Znf22, Zinc finger protein 22, Mus musculus [Q9ERU3]

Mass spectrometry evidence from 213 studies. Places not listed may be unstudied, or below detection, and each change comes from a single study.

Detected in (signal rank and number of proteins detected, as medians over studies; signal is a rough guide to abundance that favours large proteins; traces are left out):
  blood myeloid cells: #870 of 6000 (1 study)
  mesangial cells: #750 of 3500 (1 study)
  B cells: #1000 of 6000 (3 studies, 760 to 5100)
  bone marrow inflammatory monocytes: #1100 of 6700 (1 study)
  glomerular endothelial cells: #840 of 4000 (1 study)
  intestinal crypts: #1000 of 4100 (1 study)
  bone marrow monocytes: #1000 of 4100 (1 study)
  marginal zone B cells: #1200 of 4900 (1 study)
  splenic marginal zone B cells: #1200 of 4900 (1 study)
  Hoxb8-FL cells: #870 of 2600 (1 study)
  naive CD8+ T cells: #1200 of 4700 (2 studies, 1200 to 1300)
  spinal cord stem cell cultures: #1300 of 4900 (1 study)
  embryonic cerebral cortex: #1300 of 5300 (1 study)
  blood progenitor cells: #1800 of 8300 (1 study)
  cerebellum: #1600 of 6600 (5 studies, 430 to 2800)
  pancreatic epithelial cells: #1500 of 5400 (1 study)
  posterior presomitic mesoderm: #1800 of 7400 (1 study)
  naive CD4+ T cells: #1300 of 3800 (3 studies, 810 to 2400)
  CD4+ T cells: #1700 of 6600 (8 studies, middle half 1100 to 2400)
  brain endothelial cells: #1400 of 4300 (5 studies, 360 to 3600)
  cortical thymic epithelial cells: #1200 of 2900 (1 study)
  hematopoietic stem cells: #1500 of 4900 (2 studies, 440 to 2600)
  spinal cord macrophages: #2000 of 8400 (1 study)
  preMegE bone marrow progenitors: #1400 of 4200 (1 study)
  spleen B cells: #1700 of 5900 (2 studies, 1300 to 2100)
  retina: #1500 of 4800 (7 studies, 210 to 3600)
  podocytes: #1300 of 3500 (1 study)
  nucleus pulposus: #1500 of 4300 (1 study)
  bone marrow pro/pre-B cells: #1500 of 4200 (1 study)
  anterior presomitic mesoderm: #2100 of 7500 (1 study)
  kidney glomerulus: #2200 of 8800 (1 study)
  lineage-negative bone marrow cells: #1500 of 4000 (1 study)
  T cells: #1900 of 6100 (3 studies, 800 to 3900)
  somites: #2200 of 7500 (1 study)
  CD8+ T cells: #2100 of 6700 (9 studies, middle half 930 to 3300)
  neural stem cells: #1600 of 4000 (3 studies, 840 to 2300)
  peritoneal exudate cells: #1900 of 4700 (1 study)
  GT1-7 cells: #1800 of 4200 (1 study)
  neural retina: #2200 of 6200 (2 studies, 1600 to 2900)
  activated B cells: #2500 of 7800 (2 studies)
  thoracic aorta: #2500 of 7900 (1 study)
  cultured microglia: #2400 of 7000 (1 study)
  lung tumor: #2000 of 5000 (2 studies, 1600 to 2400)
  mIMCD-3 cells: #2000 of 4700 (1 study)
  mast cells: #2400 of 6600 (1 study)
  IMG microglial cells: #2600 of 7700 (2 studies, 2000 to 3300)
  liver-recruited macrophages: #2100 of 4600 (1 study)
  spinal cord neural stem cells: #2200 of 5400 (1 study)
  spleen: #2500 of 6800 (6 studies, 1100 to 5200)
  microglia: #2500 of 6300 (7 studies, 500 to 5100)
  natural killer cells: #2100 of 4600 (2 studies, 1600 to 2600)
  muscle stem cells: #2400 of 5900 (2 studies, 1500 to 3300)
  lung neutrophils: #2000 of 4000 (2 studies, 1200 to 2800)
  cortical GFP-negative cells: #2000 of 3900 (2 studies, 1900 to 2100)
  preCFU-E bone marrow progenitors: #2100 of 4400 (1 study)
  spleen T cells: #1900 of 3300 (1 study)
  glomerulus: #2400 of 5100 (4 studies, 720 to 3100)
  muscle satellite cells: #1700 of 2700 (1 study)
  cortical neurons: #2400 of 5200 (4 studies, 1900 to 3800)
  head: #2600 of 5800 (1 study)
  thymus: #3100 of 7900 (2 studies, 2300 to 3900)
  kidney tubules: #2700 of 6100 (2 studies, 1400 to 4000)
  heart: #2300 of 4200 (4 studies, 1300 to 4600)
  gastric epithelial cells: #2300 of 4400 (1 study)
  NSC-34 cells: #2800 of 6300 (1 study)
  left ventricle: #2500 of 4900 (1 study)
  alveolar type 2 cells: #2200 of 3700 (1 study)
  cardiomyocytes: #2700 of 5800 (2 studies, 2500 to 2900)
  skeletal muscle: #2200 of 3700 (1 study)
  kidney: #2900 of 6700 (10 studies, middle half 2700 to 3300)
  splenic red pulp macrophages: #2900 of 6400 (1 study)
  AML cells: #2700 of 5600 (1 study)
  peritoneal mast cells: #2500 of 4700 (1 study)
  right atrium: #2700 of 5500 (1 study)
  bone marrow neutrophils: #2300 of 3700 (2 studies, 2000 to 2600)
  activated CD4+ T cells: #2600 of 4800 (1 study)
  lung: #2900 of 5800 (11 studies, middle half 2000 to 3500)
  primary myoblasts: #2700 of 5000 (2 studies, 2400 to 3000)
  right ventricle: #2700 of 5100 (1 study)
  cancer-associated fibroblasts: #2800 of 5500 (1 study)
  hematopoietic progenitor cells: #3100 of 6600 (1 study)
  colon (Mus musculus with Citrobacter rodentium): #2700 of 4700 (1 study)
  colon epithelial cells: #2800 of 4900 (2 studies, 1800 to 3800)
  left atrium: #2900 of 5500 (1 study)
  Th2 cells: #3300 of 7100 (1 study)
  intestinal epithelial cells: #3400 of 7300 (1 study)
  circle of Willis: #2600 of 4000 (1 study)
  forepaw: #2400 of 3500 (1 study)
  intestinal organoids: #3000 of 5300 (2 studies, 2000 to 3900)
  cecum: #2700 of 4200 (1 study)
  cortical astrocytes: #3400 of 6500 (1 study)
  Th17 cells: #3300 of 6000 (1 study)
  J774A.1 cells: #3300 of 5900 (1 study)
  dorsal root ganglion: #3800 of 7900 (3 studies, 3000 to 3900)
  preosteoclasts: #3200 of 5600 (1 study)
  epididymal white adipose tissue: #3000 of 4800 (1 study)
  heart left ventricle: #2900 of 4700 (2 studies, 2400 to 3500)
  embryo: #3300 of 5700 (1 study)
  cortical neurons (Mus musculus with West Nile virus): #3000 of 4800 (1 study)
  cardiac outflow tract: #3400 of 6200 (1 study)
  brown adipose tissue: #3500 of 6600 (2 studies, 3000 to 4000)
  glomeruli: #4300 of 9700 (1 study)
  liver: #3500 of 6500 (8 studies, middle half 2700 to 4200)
  retinal progenitor cells: #3000 of 4700 (1 study)
  RAW264.7 cells: #3300 of 5300 (3 studies, 2900 to 3800)
  BMA3.1A7 cells: #3500 of 5500 (1 study)
  pancreas: #4100 of 7400 (2 studies, 3400 to 4700)
  N9 microglia: #3800 of 6300 (1 study)
  immortalized bone marrow-derived macrophages: #3800 of 5600 (2 studies, 3200 to 4400)
  stomach: #4600 of 8000 (2 studies, 4400 to 4800)
  brain: #4200 of 6800 (6 studies, 2300 to 6200)
  Ba/F3 cells: #3900 of 5700 (1 study)
  hippocampus: #4500 of 7500 (2 studies, 3600 to 5300)
  embryonic fibroblasts: #4600 of 7500 (4 studies, 3900 to 5700)
  striatum: #4600 of 7700 (2 studies, 3500 to 5800)
  primary neurons: #5100 of 9200 (1 study)
  BV-2 cells: #4500 of 7100 (2 studies, 3800 to 5300)
  Neuro-2a cells: #4600 of 7200 (2 studies, 4100 to 5100)
  lymph node T cells: #4500 of 7000 (1 study)
  cytotoxic T cells: #4500 of 6800 (2 studies, 4400 to 4500)
  intestine: #5100 of 8000 (1 study)
  visceral adipose tissue: #5400 of 8700 (1 study)
  subcutaneous adipose tissue: #5400 of 8700 (1 study)
  embryo head: #5000 of 7400 (1 study)
  hippocampal neurons: #5200 of 8000 (1 study)
  colon: #5500 of 8700 (2 studies, 4800 to 6200)

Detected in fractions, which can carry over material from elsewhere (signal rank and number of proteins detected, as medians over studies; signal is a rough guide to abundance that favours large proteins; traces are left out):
  neocortex, 80S ribosomes: #440 of 2200 (1 study)
  retina outer nuclear layer, outer nuclear layer: #750 of 3200 (1 study)
  embryonic stem cells, chromatin: #1200 of 7900 (1 study)
  brain microvessels, microvascular fragments: #1600 of 9100 (1 study)
  lung, extracellular vesicles: #1000 of 3600 (1 study)

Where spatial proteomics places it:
  nuclear chromatin: E14TG2a cells
  chromatin: E14TG2a cells

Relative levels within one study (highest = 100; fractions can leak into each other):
  mesangial cells 100, glomerular endothelial cells 86, podocytes 38
  kidney 100, brain 61, liver 44
  microglia 100, cultured microglia 7, BV-2 cells 1
  fractions of neural stem cells: nucleus 100, whole 36, cytosol 21
  cerebellum 100, olfactory bulb 45, septum 33, tectum 32, down to hippocampus 23

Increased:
  splenic B cells from Cd23-cre mice activated for 24 h on CD40L-expressing feeder cells with IL-4; Eif4a1 knockout vs wild type: 1.7x (n=3)
  primary B cells from mouse lymph nodes, activated in culture; rapamycin vs no rapamycin, both with anti-IgM + anti-CD40 + IL-4: 1.7x (n=3)
  primary B cells from mouse lymph nodes; MYCi361 vs untreated, both activated: 1.8x (n=3)
  mouse embryonic fibroblasts and early iPSC colonies during reprogramming with Yamanaka factors; CYLD-deficient vs wild-type, day 4 of reprogramming: 1.7x (n=3)
  mouse embryonic stem cell-derived gastruloids; 120 h vs 0 h: 11x (n=3)
  mouse embryonic stem cell-derived gastruloids; 72 h vs 0 h: 4.5x (n=3)
  mouse embryonic stem cell-derived gastruloids; 96 h vs 0 h: 5.5x (n=3)
  liver of adult male C57BL/6J mice; high-fat diet vs normal chow diet: 2.5x (n=2)
  liver of mice; advanced NASH (fibrotic) vs normal: 1.9x (n=8)
  allograft tumors of mouse melanoma cells grown in C57BL/6 mice; Ndufs4 knockout vs non-targeting control: 1.5x (n=4)
  sorted male germ cells from mouse testis; early pachytene vs zygotene spermatocytes: 1.9x (n=3)
  spleen of C57BL/6J mice; 4 weeks vs 1 week of age: 2.7x (n=10)

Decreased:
  primary B cells from mouse lymph nodes, activated in culture; LPS + IL-4 stimulation vs naive: 4.3x (n=3)
  primary B cells from mouse lymph nodes; activated vs naive: 7.2x (n=3)
  CD19+ B cells sorted from lymph nodes of adult C57BL/6 mice; LPS and IL-4 (24 h) vs naive: 2.7x (n=3)
  B cells purified from lymph nodes of adult C57BL/6 mice; anti-CD40 (40 h) vs naive: 1.7x (n=3)
  B cells purified from lymph nodes of adult C57BL/6 mice; anti-CD40 + IL-4 (40 h) vs naive: 3x (n=3)
  B cells purified from lymph nodes of adult C57BL/6 mice; anti-IgM (40 h) vs naive: 5.7x (n=3)
  B cells purified from lymph nodes of adult C57BL/6 mice; anti-IgM + anti-CD40 (40 h) vs naive: 6.7x (n=3); this study has 2 more such comparisons
  sorted CD45-intermediate B220-intermediate IgM-negative pro- and pre-B cell precursors from bone marrow of mice; leukemia with heterozygous mutant IL7R vs control pro/pre-B cells: 1.6x (n=3)
  CD8+ T cells from wild-type mice; CD3/CD28 stimulation for 48 h vs not stimulated, Foxk1 knockout: 4.9x (n=4)
  isolated colonic epithelial cells of mice; epithelial Dhps deletion vs floxed control, both infected with Citrobacter rodentium: 2x (n=3)
  EpCAM+ colonic epithelial cells sorted from distal colon of C57BL/6 mice; wild-type C. rodentium-attached cells (6 dpi) vs uninfected: 1.6x (n=3)
  EpCAM+ colonic epithelial cells sorted from distal colon of C57BL/6 mice; CRM12 C. rodentium-attached cells (6 dpi) vs uninfected: 1.4x (n=3)
  immortalized adult-derived mouse microglial (IMG) cells; LPS (24 h) vs untreated, in wild type cells: 1.6x (n=3)
  kidney of C57BL/6J mice; 4 weeks vs 1 week of age: 2x (n=10)
  liver of mice; CDAHFD vs regular chow: 1.7x (n=6)
  liver of mice; high-fat diet vs normal chow diet: 1.6x (n=8)
  lung tissue of mice; bleomycin vs saline, in Vcan heterozygous mice: 2.1x (n=3)
  naive CD4+ T cells purified from spleens of mice; 24 h activation with anti-CD3/CD28 vs resting, young mice: 2.5x (n=3)
  mouse RAW264.7 macrophage cell line; IFN-γ and LPS (24 h) vs untreated: 3.5x (n=3, technical repeats)
  sorted male germ cells from mouse testis; early diplotene vs late pachytene spermatocytes: 3.6x (n=3)

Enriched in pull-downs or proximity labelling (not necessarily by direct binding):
  affinity pull-downs from cultured mouse cells; FUS pull-down vs control pull-down: 5.3x (n=4)
  streptavidin pull-downs of EdU-labelled DNA-bound proteins from murine polyomavirus-infected C57 mouse embryonic fibroblasts; EdU pulse vs DMSO control, harvested immediately: quantified only in Pulse EdU (n=5)
  anti-BMAL1, anti-CLOCK and control IgG chromatin pull-downs from crosslinked nuclear extracts of liver of adult C57BL/6N mice; CLOCK pull-down vs control IgG: quantified only in Liver CLOCK (n=4)
  anti-FLAG pull-downs from cultured mouse primary neurons; FLAG-Egr1-uORF pull-down vs NIF control pull-down, with 1 h cLTP: quantified only in uORF cLTP (n=3)

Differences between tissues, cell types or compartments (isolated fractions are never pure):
  Mus musculus; brain capillary fraction vs whole brain lysate: 4.8x higher (n=4)
  Mus musculus; isolated brain endothelial cells vs full brain tissue: 20x higher (n=4)
  Mus musculus; cerebellum vs frontal cortex: 4x higher (n=8)
  Mus musculus; dorsal spinal cord vs dorsal root ganglia: 4.7x lower (n=6)
  Mus musculus; kidney vs brain: 1.6x higher (n=2)
  Mus musculus; kidney vs brain: 1.3x higher (n=2)
  Mus musculus nuclear extract; kidney vs liver, ZT10: 2.2x higher (n=3)
  Mus musculus nuclear extract; lung vs liver, ZT10: 2.9x higher (n=3)
  mouse neural stem cells; nucleus vs whole cell input: 2.6x higher (n=4)
  mouse neural stem cells; nucleus vs cytosol: 4.4x higher (n=4)
  Mus musculus; podocytes vs endothelial cells: 2.3x lower (n=5)
  Mus musculus; preCFU-E vs preMegE, both wild type: 2.2x lower (n=3)
  Mus musculus; outer nuclear layer vs photoreceptor segments, in control mice: 24x higher (n=6)